## UTP20 UTP20 small subunit processome component in Chlorocebus sabaeus

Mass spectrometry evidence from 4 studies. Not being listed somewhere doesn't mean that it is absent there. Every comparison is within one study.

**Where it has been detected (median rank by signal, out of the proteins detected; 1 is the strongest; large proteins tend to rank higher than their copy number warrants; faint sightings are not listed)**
- Vero E6 cells: #770 of 5100 (2 studies, 620 to 910)
- Vero E6 cells (Chlorocebus sabaeus with Severe acute respiratory syndrome coronavirus 2): #990 of 4400 (3 studies, 440 to 1900)
- COS-7 cells: #1500 of 7900 (1 study)